Title: Chlamydomonas reinhardtii CHLRE_05g238322v5 – tryptophan--tRNA ligase

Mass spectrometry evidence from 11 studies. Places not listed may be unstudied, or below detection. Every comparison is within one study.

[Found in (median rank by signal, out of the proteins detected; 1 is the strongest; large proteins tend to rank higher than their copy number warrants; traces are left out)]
- cultured cells; #1500 of 3500 (9 studies, middle half 1000 to 1700)

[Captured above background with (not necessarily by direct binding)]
- anti-HA pull-downs from Chlamydomonas reinhardtii cells | HA-tagged uL5 pull-down (chloramphenicol) vs untagged control pull-down | quantified only in uL5 chloramphenicol (n=3)
- anti-HA pull-downs of plastid ribosomes (uL5c-HA) from Chlamydomonas reinhardtii CC-1690 cells vs anti-HA pull-downs from Chlamydomonas reinhardtii CC-1690 cells without HA-tagged protein | uL5c-HA pull-down vs untagged control, both at 25 °C | quantified only in L5-HA 25C (n=3)
- anti-HA pull-downs of plastid ribosomes (uL5c-HA) from Chlamydomonas reinhardtii CC-1690 cells vs anti-HA pull-downs from Chlamydomonas reinhardtii CC-1690 cells without HA-tagged protein | uL5c-HA pull-down vs untagged control, both after 15 min at 40 °C | quantified only in L5-HA 15 min heat (n=3)
- anti-HA pull-downs of plastid ribosomes (uL5c-HA) from Chlamydomonas reinhardtii CC-1690 cells vs anti-HA pull-downs from Chlamydomonas reinhardtii CC-1690 cells without HA-tagged protein | uL5c-HA pull-down vs untagged control, both after 180 min at 40 °C | quantified only in L5-HA 180 min heat (n=3)